**NIBAN1 – Niban apoptosis regulator 1 in Felis catus**

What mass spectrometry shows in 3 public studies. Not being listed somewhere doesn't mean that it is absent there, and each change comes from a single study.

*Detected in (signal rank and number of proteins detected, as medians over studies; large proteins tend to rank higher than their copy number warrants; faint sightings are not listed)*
- blood serum | rank 530 of 1600 (1 study)
- connective tissue | rank 770 of 1800 (1 study)
- renal cortex | rank 1400 of 2600 (1 study)
- skeletal muscle | rank 1400 of 2100 (1 study)
- renal medulla | rank 1600 of 2400 (1 study)